== Newly synthesized secreted proteins of human A375 melanoma cells after interferon-alpha treatment ==

A375 melanoma cells were treated with interferon alpha, a type I interferon that signals through JAK–STAT to switch on antiviral and immunomodulatory genes. During treatment they were labeled with the methionine analogue azidohomoalanine. Newly made proteins released into the serum-containing medium were captured by click chemistry and compared with those from untreated, equally labeled cells.

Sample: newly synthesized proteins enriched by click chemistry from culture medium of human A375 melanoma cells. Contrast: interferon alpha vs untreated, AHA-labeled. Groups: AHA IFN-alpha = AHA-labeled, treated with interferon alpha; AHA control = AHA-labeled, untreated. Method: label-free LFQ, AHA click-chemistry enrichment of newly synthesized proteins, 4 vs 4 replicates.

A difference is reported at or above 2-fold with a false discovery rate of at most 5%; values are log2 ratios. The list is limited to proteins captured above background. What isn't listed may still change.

Of 231 proteins tested, 1 was higher and none lower in “AHA IFN-alpha” than in “AHA control”.

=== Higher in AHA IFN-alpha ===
Gene	Protein name	Log2 ratio	Replicates agreeing
LGMN	Legumain	+1.3	4/4

Legumain, a lysosomal cysteine protease that is also secreted, stood out as higher after interferon alpha. Interferon-gamma-treated cells also showed part of this increase, consistent with a shared interferon response.